## mtif3 Mitochondrial translational initiation factor 3 in Danio rerio [A2BEV1]

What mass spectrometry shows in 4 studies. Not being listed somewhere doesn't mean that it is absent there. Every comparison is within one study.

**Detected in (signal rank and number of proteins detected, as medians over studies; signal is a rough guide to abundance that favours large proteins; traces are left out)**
sperm	#640 of 4700 (1 study)
ventricle	#2000 of 5000 (1 study)
atrium	#2300 of 5300 (1 study)
embryo	#1900 of 3800 (1 study)
larval trunk	#4400 of 6800 (1 study)